**Danio rerio cpsf1 (Cleavage and polyadenylation specificity factor subunit 1) [A0A0R4IC37]**

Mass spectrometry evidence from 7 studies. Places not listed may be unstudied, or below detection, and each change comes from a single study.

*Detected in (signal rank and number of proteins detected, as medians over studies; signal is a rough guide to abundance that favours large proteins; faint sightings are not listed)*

- PAC2 cells	#2000 of 6400 (1 study)
- embryo	#2500 of 5700 (2 studies, 1700 to 3300)
- larval trunk	#2800 of 5700 (1 study)
- sperm	#3000 of 4700 (1 study)
- larva	#3400 of 6000 (1 study)
- liver	#3400 of 5200 (1 study)